Title: Mucin-15 (MUC15) in Homo sapiens

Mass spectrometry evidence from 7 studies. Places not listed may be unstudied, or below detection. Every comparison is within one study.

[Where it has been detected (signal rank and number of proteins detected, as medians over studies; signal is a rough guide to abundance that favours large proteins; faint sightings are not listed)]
sperm; #1800 of 3600 (2 studies, 1300 to 2200)

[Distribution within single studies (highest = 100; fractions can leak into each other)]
HCC2157 cells 100, HCC1599 cells 64, MDA-MB-468 cells 36, SUM185PE cells 28, down to MDA-MB-231 cells 19

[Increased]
extracellular vesicles isolated from human amniotic fluid | term vs second trimester gestation | 5.7x (n=6)
bioprinted 3D vascularized placenta barrier tissue models made from primary human trophoblasts and stroma cells | late-stage vs early-stage model | quantified only in Late primary (n=3)

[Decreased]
early-stage non-small cell lung cancer tumours | large cell neuroendocrine carcinoma vs adenocarcinoma | 1.6x (n=10)

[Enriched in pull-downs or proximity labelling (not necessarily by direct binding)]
StcE E447D mucin pull-downs from human K562 leukemia cell lysate vs human K562 leukemia cell lysate | StcE E447D pull-down vs unenriched lysate | 470x (n=3)
StcE E447D mucin pull-downs from human OVCAR-3 ovarian cancer cell lysate vs human OVCAR-3 ovarian cancer cell lysate | StcE E447D pull-down vs unenriched lysate | 4800x (n=3)